== Sus scrofa LRCH4 (Leucine rich repeats and calponin homology domain containing 4) ==

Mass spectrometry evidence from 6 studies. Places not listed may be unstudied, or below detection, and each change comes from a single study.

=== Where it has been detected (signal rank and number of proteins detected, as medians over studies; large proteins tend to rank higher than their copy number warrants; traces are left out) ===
airway leukocytes [rank 1200 of 2400 (1 study)]
pancreatic ductal organoids [rank 2500 of 8300 (1 study)]
peripheral blood mononuclear cells [rank 1700 of 2800 (1 study)]
duodenum [rank 2200 of 3500 (1 study)]
pancreas [rank 4000 of 6500 (2 studies, 3900 to 4100)]